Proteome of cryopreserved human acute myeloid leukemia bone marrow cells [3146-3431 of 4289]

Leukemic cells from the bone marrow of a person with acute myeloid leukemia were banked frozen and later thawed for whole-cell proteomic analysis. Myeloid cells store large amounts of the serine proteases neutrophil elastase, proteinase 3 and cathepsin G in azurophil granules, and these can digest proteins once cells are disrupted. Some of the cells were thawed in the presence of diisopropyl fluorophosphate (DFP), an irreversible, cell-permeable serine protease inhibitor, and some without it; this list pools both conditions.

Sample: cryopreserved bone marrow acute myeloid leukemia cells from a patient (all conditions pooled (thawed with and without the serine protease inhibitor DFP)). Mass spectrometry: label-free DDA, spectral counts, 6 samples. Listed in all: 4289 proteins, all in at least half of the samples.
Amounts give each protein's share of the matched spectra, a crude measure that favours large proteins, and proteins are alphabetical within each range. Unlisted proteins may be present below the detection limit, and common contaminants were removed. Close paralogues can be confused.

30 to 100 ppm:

| gene | accession | name |
| --- | --- | --- |
| ACOT8 | O14734 | Acyl-coenzyme A thioesterase 8 |
| ACOX3 | O15254 | Peroxisomal acyl-coenzyme A oxidase 3 |
| ACP3 | P15309 | Prostatic acid phosphatase |
| AFG2A | Q8NB90 | ATPase family gene 2 protein homolog A |
| AGPAT1 | Q99943 | 1-acyl-sn-glycerol-3-phosphate acyltransferase alpha |
| AGPAT3 | Q9NRZ7 | 1-acyl-sn-glycerol-3-phosphate acyltransferase gamma |
| AKAP13 | Q12802 | A-kinase anchor protein 13 |
| ALG1 | Q9BT22 | Chitobiosyldiphosphodolichol beta-mannosyltransferase |
| ANKFY1 | Q9P2R3 | Rabankyrin-5 |
| AP3M1 | Q9Y2T2 | AP-3 complex subunit mu-1 |
| APAF1 | O14727 | Apoptotic protease-activating factor 1 |
| APOC3 | P02656 | Apolipoprotein C-III |
| ARF6 | P62330 | ADP-ribosylation factor 6 |
| ARHGEF7 | Q14155 | Rho guanine nucleotide exchange factor 7 |
| ARID4B | Q4LE39 | AT-rich interactive domain-containing protein 4B |
| ARL8A | Q96BM9 | ADP-ribosylation factor-like protein 8A |
| ATP2C1 | P98194 | Calcium-transporting ATPase type 2C member 1 |
| ATP5F1E/ATP5F1EP2 | P56381 | ATP synthase F(1) complex subunit epsilon, mitochondrial |
| ATP6AP2 | O75787 | Renin receptor |
| ATPAF2 | Q8N5M1 | ATP synthase mitochondrial F1 complex assembly factor 2 |
| ATXN2 | Q99700 | Ataxin-2 |
| BAG5 | Q9UL15 | BAG family molecular chaperone regulator 5 |
| BCKDK | O14874 | Branched-chain alpha-ketoacid dehydrogenase kinase |
| C11orf54 | Q9H0W9 | Ester hydrolase C11orf54 |
| C11orf68 | Q9H3H3 | UPF0696 protein C11orf68 |
| C2orf49 | Q9BVC5 | Ashwin |
| C3 | P01024 | Complement C3 |
| CA2 | P00918 | Carbonic anhydrase 2 |
| CBLL1 | Q75N03 | E3 ubiquitin-protein ligase Hakai |
| CBX8 | Q9HC52 | Chromobox protein homolog 8 |
| CCDC71L | Q8N9Z2 | Coiled-coil domain-containing protein 71L |
| CCS | O14618 | Copper chaperone for superoxide dismutase |
| CD55 | P08174 | Complement decay-accelerating factor |
| CDK2 | P24941 | Cyclin-dependent kinase 2 |
| CDK7 | P50613 | Cyclin-dependent kinase 7 |
| CDKAL1 | Q5VV42 | Threonylcarbamoyladenosine tRNA methylthiotransferase |
| CFAP20 | Q9Y6A4 | Cilia- and flagella-associated protein 20 |
| CHCHD1 | Q96BP2 | Small ribosomal subunit protein mS37 |
| CHCHD10 | Q8WYQ3 | Coiled-coil-helix-coiled-coil-helix domain-containing protein 10, mitochondrial |
| CHCHD6 | Q9BRQ6 | MICOS complex subunit MIC25 |
| CHMP2A | O43633 | Charged multivesicular body protein 2a |
| CLIP2 | Q9UDT6 | CAP-Gly domain-containing linker protein 2 |
| CLTCL1 | P53675 | Clathrin heavy chain 2 |
| CMC1 | Q7Z7K0 | COX assembly mitochondrial protein homolog |
| CNOT3 | O75175 | CCR4-NOT transcription complex subunit 3 |
| COA5 | Q86WW8 | Cytochrome c oxidase assembly factor 5 |
| COMMD2 | Q86X83 | COMM domain-containing protein 2 |
| COMMD4 | Q9H0A8 | COMM domain-containing protein 4 |
| COQ3 | Q9NZJ6 | Ubiquinone biosynthesis O-methyltransferase, mitochondrial |
| CRK | P46108 | Adapter molecule crk |
| CST3 | P01034 | Cystatin-C |
| CTDP1 | Q9Y5B0 | RNA polymerase II subunit A C-terminal domain phosphatase |
| CUL5 | Q93034 | Cullin-5 |
| CYP20A1 | Q6UW02 | Cytochrome P450 20A1 |
| DAXX | Q9UER7 | Death domain-associated protein 6 |
| DCAKD | Q8WVC6 | Dephospho-CoA kinase domain-containing protein |
| DCTD | P32321 | Deoxycytidylate deaminase |
| DCTN3 | O75935 | Dynactin subunit 3 |
| DCUN1D1 | Q96GG9 | DCN1-like protein 1 |
| DEGS1 | O15121 | Sphingolipid delta(4)-desaturase DES1 |
| DHRS7B | Q6IAN0 | Dehydrogenase/reductase SDR family member 7B |
| DOCK5 | Q9H7D0 | Dedicator of cytokinesis protein 5 |
| DPH5 | Q9H2P9 | Diphthine methyl ester synthase |
| DR1 | Q01658 | Protein Dr1 |
| DUSP23 | Q9BVJ7 | Dual specificity protein phosphatase 23 |
| DYNLL2 | Q96FJ2 | Dynein light chain 2, cytoplasmic |
| EIF2B5 | Q13144 | Translation initiation factor eIF2B subunit epsilon |
| EIF4E2 | O60573 | Eukaryotic translation initiation factor 4E type 2 |
| ELOVL5 | Q9NYP7 | Very long chain fatty acid elongase 5 |
| ELP2 | Q6IA86 | Elongator complex protein 2 |
| EMC10 | Q5UCC4 | ER membrane protein complex subunit 10 |
| ENPP4 | Q9Y6X5 | Bis(5'-adenosyl)-triphosphatase ENPP4 |
| EPHX2 | P34913 | Bifunctional epoxide hydrolase 2 |
| EVI2B | P34910 | Protein EVI2B |
| F5 | P12259 | Coagulation factor V |
| FAM107B | Q9H098 | Protein FAM107B |
| FAM241A | Q8N8J7 | Uncharacterized protein FAM241A |
| FDX1 | P10109 | Adrenodoxin, mitochondrial |
| FLAD1 | Q8NFF5 | FAD synthase |
| FRYL | O94915 | Protein furry homolog-like |
| FUCA2 | Q9BTY2 | Plasma alpha-L-fucosidase |
| GALK2 | Q01415 | N-acetylgalactosamine kinase |
| GC | P02774 | Vitamin D-binding protein |
| GFI1B | Q5VTD9 | Zinc finger protein Gfi-1b |
| GIMAP4 | Q9NUV9 | GTPase IMAP family member 4 |
| GLIPR1 | P48060 | Glioma pathogenesis-related protein 1 |
| GNL1 | P36915 | Guanine nucleotide-binding protein-like 1 |
| GNPAT | O15228 | Dihydroxyacetone phosphate acyltransferase |
| GPAA1 | O43292 | GPI-anchor transamidase component GPAA1 |
| GPALPP1 | Q8IXQ4 | GPALPP motifs-containing protein 1 |
| GPATCH11 | Q8N954 | G patch domain-containing protein 11 |
| GPN1 | Q9HCN4 | GPN-loop GTPase 1 |
| GPR89A/GPR89B | B7ZAQ6 | Golgi pH regulator A |
| GRAMD4 | Q6IC98 | GRAM domain-containing protein 4 |
| GTF2E1 | P29083 | General transcription factor IIE subunit 1 |
| GTF2E2 | P29084 | Transcription initiation factor IIE subunit beta |
| GTF3C2 | Q8WUA4 | General transcription factor 3C polypeptide 2 |
| GTPBP1 | O00178 | GTP-binding protein 1 |
| GUSB | P08236 | Beta-glucuronidase |
| HACL1 | Q9UJ83 | 2-hydroxyacyl-CoA lyase 1 |
| HAX1 | O00165 | HCLS1-associated protein X-1 |
| HERC4 | Q5GLZ8 | Probable E3 ubiquitin-protein ligase HERC4 |
| HIC2 | Q96JB3 | Hypermethylated in cancer 2 protein |
| HLA-DQB1 | P01920 | HLA class II histocompatibility antigen, DQ beta 1 chain |
| HSBP1 | O75506 | Heat shock factor-binding protein 1 |
| HSPE1 | P61604 | 10 kDa heat shock protein, mitochondrial |
| HTRA2 | O43464 | Serine protease HTRA2, mitochondrial |
| ICAM1 | P05362 | Intercellular adhesion molecule 1 |
| IGHV3-74/IGHV3-23 | A0A0B4J1X5 | Immunoglobulin heavy variable 3-74 |
| IKBKG | Q9Y6K9 | NF-kappa-B essential modulator |
| ISCA2 | Q86U28 | Iron-sulfur cluster assembly 2 homolog, mitochondrial |
| KRAS | P01116 | GTPase KRas |
| LANCL1 | O43813 | Glutathione S-transferase LANCL1 |
| LDB1 | Q86U70 | LIM domain-binding protein 1 |
| LIG1 | P18858 | DNA ligase 1 |
| LIMD1 | Q9UGP4 | LIM domain-containing protein 1 |
| LIMD2 | Q9BT23 | LIM domain-containing protein 2 |
| LSM12 | Q3MHD2 | Protein LSM12 |
| LYRM7 | Q5U5X0 | Complex III assembly factor LYRM7 |
| MAEA | Q7L5Y9 | E3 ubiquitin-protein transferase MAEA |
| MARCHF5 | Q9NX47 | E3 ubiquitin-protein ligase MARCHF5 |
| MARCKS | P29966 | Myristoylated alanine-rich C-kinase substrate |
| MARCKSL1 | P49006 | MARCKS-related protein |
| MED14 | O60244 | Mediator of RNA polymerase II transcription subunit 14 |
| MED23 | Q9ULK4 | Mediator of RNA polymerase II transcription subunit 23 |
| METTL17 | Q9H7H0 | Ribosome assembly protein METTL17, mitochondrial |
| MFF | Q9GZY8 | Mitochondrial fission factor |
| MIDEAS | Q6PJG2 | Mitotic deacetylase-associated SANT domain protein |
| MKRN2 | Q9H000 | E3 ubiquitin-protein ligase makorin-2 |
| MMAA | Q8IVH4 | Methylmalonic aciduria type A protein, mitochondrial |
| MMGT1 | Q8N4V1 | ER membrane protein complex subunit 5 |
| MMTAG2 | Q9BU76 | Multiple myeloma tumor-associated protein 2 |
| MOSPD2 | Q8NHP6 | Motile sperm domain-containing protein 2 |
| MPI | P34949 | Mannose-6-phosphate isomerase |
| MRPL20 | Q9BYC9 | Large ribosomal subunit protein bL20m |
| MRPL30 | Q8TCC3 | Large ribosomal subunit protein uL30m |
| MRPL42 | Q9Y6G3 | Large ribosomal subunit protein mL42 |
| MRPL55 | Q7Z7F7 | Large ribosomal subunit protein mL55 |
| MRPS12 | O15235 | Small ribosomal subunit protein uS12m |
| MRPS15 | P82914 | Small ribosomal subunit protein uS15m |
| MRPS24 | Q96EL2 | Small ribosomal subunit protein uS3m |
| MRPS6 | P82932 | Small ribosomal subunit protein bS6m |
| MT-ATP6 | P00846 | ATP synthase F(0) complex subunit a |
| MT-ND4 | P03905 | NADH-ubiquinone oxidoreductase chain 4 |
| MT-ND5 | P03915 | NADH-ubiquinone oxidoreductase chain 5 |
| NCAPH | Q15003 | Condensin complex subunit 2 |
| NCKAP1L | P55160 | Nck-associated protein 1-like |
| NFE2 | Q16621 | Transcription factor NF-E2 45 kDa subunit |
| NHLRC2 | Q8NBF2 | NHL repeat-containing protein 2 |
| NKAP | Q8N5F7 | NF-kappa-B-activating protein |
| NKTR | P30414 | NK-tumor recognition protein |
| NOB1 | Q9ULX3 | RNA-binding protein NOB1 |
| NSD2 | O96028 | Histone-lysine N-methyltransferase NSD2 |
| NTMT1 | Q9BV86 | N-terminal Xaa-Pro-Lys N-methyltransferase 1 |
| NUB1 | Q9Y5A7 | NEDD8 ultimate buster 1 |
| NUDT9 | Q9BW91 | ADP-ribose pyrophosphatase, mitochondrial |
| OARD1 | Q9Y530 | ADP-ribose glycohydrolase OARD1 |
| PAK1 | Q13153 | Serine/threonine-protein kinase PAK 1 |
| PDE12 | Q6L8Q7 | 2',5'-phosphodiesterase 12 |
| PEX19 | P40855 | Peroxisomal biogenesis factor 19 |
| PFKM | P08237 | ATP-dependent 6-phosphofructokinase, muscle type |
| PGP | A6NDG6 | Glycerol-3-phosphate phosphatase |
| PIEZO1 | Q92508 | Piezo-type mechanosensitive ion channel component 1 |
| PITPNA | Q00169 | Phosphatidylinositol transfer protein alpha isoform |
| PLCB3 | Q01970 | 1-phosphatidylinositol 4,5-bisphosphate phosphodiesterase beta-3 |
| PMF1 | Q6P1K2 | Polyamine-modulated factor 1 |
| PMM2 | O15305 | Phosphomannomutase 2 |
| POLG2 | Q9UHN1 | DNA polymerase subunit gamma-2 |
| POLR2J | P52435 | DNA-directed RNA polymerase II subunit RPB11-a |
| POLR3E | Q9NVU0 | DNA-directed RNA polymerase III subunit RPC5 |
| POLRMT | O00411 | DNA-directed RNA polymerase, mitochondrial |
| PPP1CC | P36873 | Serine/threonine-protein phosphatase PP1-gamma catalytic subunit |
| PPP3R1 | P63098 | Calcineurin subunit B type 1 |
| PRCC | Q92733 | Proline-rich protein PRCC |
| PRKAA1 | Q13131 | 5'-AMP-activated protein kinase catalytic subunit alpha-1 |
| PRKAR2B | P31323 | cAMP-dependent protein kinase type II-beta regulatory subunit |
| PSMG2 | Q969U7 | Proteasome assembly chaperone 2 |
| PSMG3 | Q9BT73 | Proteasome assembly chaperone 3 |
| PTMS | P20962 | Parathymosin |
| PTPN7 | P35236 | Tyrosine-protein phosphatase non-receptor type 7 |
| PUM1 | Q14671 | Pumilio homolog 1 |
| PURA | Q00577 | Transcriptional activator protein Pur-alpha |
| QTRT1 | Q9BXR0 | Queuine tRNA-ribosyltransferase catalytic subunit 1 |
| RAB4B | P61018 | Ras-related protein Rab-4B |
| RAB8B | Q92930 | Ras-related protein Rab-8B |
| RABL3 | Q5HYI8 | Rab-like protein 3 |
| RAD9A | Q99638 | Cell cycle checkpoint control protein RAD9A |
| RASSF2 | P50749 | Ras association domain-containing protein 2 |
| RBAK | Q9NYW8 | RB-associated KRAB zinc finger protein |
| RBM7 | Q9Y580 | RNA-binding protein 7 |
| RHEB | Q15382 | GTP-binding protein Rheb |
| RNF5 | Q99942 | E3 ubiquitin-protein ligase RNF5 |
| RPRD1A | Q96P16 | Regulation of nuclear pre-mRNA domain-containing protein 1A |
| RRAGA | Q7L523 | Ras-related GTP-binding protein A |
| RREB1 | Q92766 | Ras-responsive element-binding protein 1 |
| RSBN1L | Q6PCB5 | Lysine-specific demethylase RSBN1L |
| RTF1 | Q92541 | RNA polymerase-associated protein RTF1 homolog |
| RXRB | P28702 | Retinoic acid receptor RXR-beta |
| S100P | P25815 | Protein S100-P |
| SCAF8 | Q9UPN6 | SR-related and CTD-associated factor 8 |
| SCRIB | Q14160 | Protein scribble homolog |
| SDHD | O14521 | Succinate dehydrogenase [ubiquinone] cytochrome b small subunit, mitochondrial |
| SEC61G | P60059 | Protein transport protein Sec61 subunit gamma |
| SFSWAP | Q12872 | Splicing factor, suppressor of white-apricot homolog |
| SFXN4 | Q6P4A7 | Sideroflexin-4 |
| SLC30A7 | Q8NEW0 | Zinc transporter 7 |
| SLC33A1 | O00400 | Acetyl-coenzyme A transporter 1 |
| SLC44A1 | Q8WWI5 | Choline transporter-like protein 1 |
| SLC4A1AP | Q9BWU0 | Kanadaptin |
| SRP19 | P09132 | Signal recognition particle 19 kDa protein |
| STAMBP | O95630 | STAM-binding protein |
| STAT2 | P52630 | Signal transducer and activator of transcription 2 |
| SULT1A3/SULT1A4 | P0DMM9 | Sulfotransferase 1A3 |
| SUMO2 | P61956 | Small ubiquitin-related modifier 2 |
| SURF1 | Q15526 | Surfeit locus protein 1 |
| TAF10 | Q12962 | Transcription initiation factor TFIID subunit 10 |
| TAF6 | P49848 | Transcription initiation factor TFIID subunit 6 |
| TASOR | Q9UK61 | Protein TASOR |
| TATDN1 | Q6P1N9 | Deoxyribonuclease TATDN1 |
| TEX264 | Q9Y6I9 | Testis-expressed protein 264 |
| TFAP4 | Q01664 | Transcription factor AP-4 |
| TFB1M | Q8WVM0 | Dimethyladenosine transferase 1, mitochondrial |
| TFB2M | Q9H5Q4 | Dimethyladenosine transferase 2, mitochondrial |
| TIMM10 | P62072 | Mitochondrial import inner membrane translocase subunit Tim10 |
| TIMM10B | Q9Y5J6 | Mitochondrial import inner membrane translocase subunit Tim10 B |
| TMEM30A | Q9NV96 | Cell cycle control protein 50A |
| TNPO2 | O14787 | Transportin-2 |
| TRAFD1 | O14545 | TRAF-type zinc finger domain-containing protein 1 |
| TRAPPC3 | O43617 | Trafficking protein particle complex subunit 3 |
| TRIM4 | Q9C037 | E3 ubiquitin-protein ligase TRIM4 |
| TTC4 | O95801 | Tetratricopeptide repeat protein 4 |
| UBE2G1 | P62253 | Ubiquitin-conjugating enzyme E2 G1 |
| UBE2J1 | Q9Y385 | Ubiquitin-conjugating enzyme E2 J1 |
| UBL4A | P11441 | Ubiquitin-like protein 4A |
| UFSP2 | Q9NUQ7 | Ufm1-specific protease 2 |
| UHRF2 | Q96PU4 | E3 ubiquitin-protein ligase UHRF2 |
| UPF2 | Q9HAU5 | Regulator of nonsense transcripts 2 |
| UPF3B | Q9BZI7 | Regulator of nonsense transcripts 3B |
| USF2 | Q15853 | Upstream stimulatory factor 2 |
| USP24 | Q9UPU5 | Ubiquitin carboxyl-terminal hydrolase 24 |
| USP8 | P40818 | Ubiquitin carboxyl-terminal hydrolase 8 |
| UXS1 | Q8NBZ7 | UDP-glucuronic acid decarboxylase 1 |
| VKORC1L1 | Q8N0U8 | Vitamin K epoxide reductase complex subunit 1-like protein 1 |
| VPS26C | O14972 | Vacuolar protein sorting-associated protein 26C |
| WAC | Q9BTA9 | WW domain-containing adapter protein with coiled-coil |
| WDR59 | Q6PJI9 | GATOR2 complex protein WDR59 |
| XPC | Q01831 | DNA repair protein complementing XP-C cells |
| YIF1B | Q5BJH7 | Protein YIF1B |
| ZMAT2 | Q96NC0 | Zinc finger matrin-type protein 2 |
| ZNF346 | Q9UL40 | Zinc finger protein 346 |
| ZNF451 | Q9Y4E5 | E3 SUMO-protein ligase ZNF451 |
| ZNF740 | Q8NDX6 | Zinc finger protein 740 |

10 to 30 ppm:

| gene name | accession | description |
| --- | --- | --- |
| APOL2 | Q9BQE5 | Apolipoprotein L2 |
| ATRX | P46100 | Transcriptional regulator ATRX |
| BORCS6 | Q96GS4 | BLOC-1-related complex subunit 6 |
| CCDC90B | Q9GZT6 | Coiled-coil domain-containing protein 90B, mitochondrial |
| CD84 | Q9UIB8 | SLAM family member 5 |
| CHAF1B | Q13112 | Chromatin assembly factor 1 subunit B |
| CNPY4 | Q8N129 | Protein canopy homolog 4 |
| CXXC1 | Q9P0U4 | CXXC-type zinc finger protein 1 |
| CYP7B1 | O75881 | Cytochrome P450 7B1 |
| DOHH | Q9BU89 | Deoxyhypusine hydroxylase |
| F2 | P00734 | Prothrombin |
| FKBP11 | Q9NYL4 | Peptidyl-prolyl cis-trans isomerase FKBP11 |
| GPX7 | Q96SL4 | Glutathione peroxidase 7 |
| KAT7 | O95251 | Histone acetyltransferase KAT7 |
| MCM3AP | O60318 | Germinal-center associated nuclear protein |
| MICALL2 | Q8IY33 | MICAL-like protein 2 |
| MRPL2 | Q5T653 | Large ribosomal subunit protein uL2m |
| MTOR | P42345 | Serine/threonine-protein kinase mTOR |
| NDRG3 | Q9UGV2 | Protein NDRG3 |
| NDUFB8 | O95169 | NADH dehydrogenase [ubiquinone] 1 beta subcomplex subunit 8, mitochondrial |
| NRF1 | Q16656 | Nuclear respiratory factor 1 |
| NSMCE3 | Q96MG7 | Non-structural maintenance of chromosomes element 3 homolog |
| PPP2R1B | P30154 | Serine/threonine-protein phosphatase 2A 65 kDa regulatory subunit A beta isoform |
| PPP4R1 | Q8TF05 | Serine/threonine-protein phosphatase 4 regulatory subunit 1 |
| REEP6 | Q96HR9 | Receptor expression-enhancing protein 6 |
| RPP40 | O75818 | Ribonuclease P protein subunit p40 |
| SH3GLB2 | Q9NR46 | Endophilin-B2 |
| SMAD4 | Q13485 | Mothers against decapentaplegic homolog 4 |
| SMARCAD1 | Q9H4L7 | SWI/SNF-related matrix-associated actin-dependent regulator of chromatin subfamily A containing DEAD/H box 1 |
| STX12 | Q86Y82 | Syntaxin-12 |
| SUDS3 | Q9H7L9 | Sin3 histone deacetylase corepressor complex component SDS3 |
| TAMM41 | Q96BW9 | Phosphatidate cytidylyltransferase, mitochondrial |
| ZKSCAN8 | Q15776 | Zinc finger protein with KRAB and SCAN domains 8 |
| ZNF629 | Q9UEG4 | Zinc finger protein 629 |